## Peptidyl-prolyl cis-trans isomerase (PPIA), Equus caballus

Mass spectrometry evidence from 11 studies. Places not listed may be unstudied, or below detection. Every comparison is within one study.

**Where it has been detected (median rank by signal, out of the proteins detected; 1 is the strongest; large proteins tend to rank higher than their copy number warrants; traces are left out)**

• myofibroblasts: rank 37 of 3200 (1 study)
• endometrium: rank 36 of 2000 (1 study)
• right atrium: rank 52 of 3000 (1 study)
• left ventricle: rank 61 of 2700 (1 study)
• common digital extensor tendon: rank 87 of 3800 (1 study)
• dental pulp: rank 42 of 880 (1 study)
• left atrium: rank 79 of 2800 (2 studies, 55 to 100)
• superficial digital flexor tendon: rank 100 of 4600 (1 study)
• articular cartilage: rank 86 of 3000 (1 study)
• yolk sac fluid: rank 43 of 660 (1 study)
• uterine fluid: rank 38 of 360 (1 study)
• deep digital flexor tendon: rank 130 of 3900 (1 study)
• synovial fluid: rank 170 of 670 (1 study)
• seminal plasma: rank 310 of 550 (1 study)

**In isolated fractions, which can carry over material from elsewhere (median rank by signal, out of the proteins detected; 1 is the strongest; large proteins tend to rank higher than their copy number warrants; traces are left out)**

• myofibroblasts, culture medium: rank 86 of 610 (1 study)
• co-culture, culture medium: rank 97 of 600 (1 study)
• superficial digital flexor tendon, interfascicular matrix: rank 87 of 370 (1 study)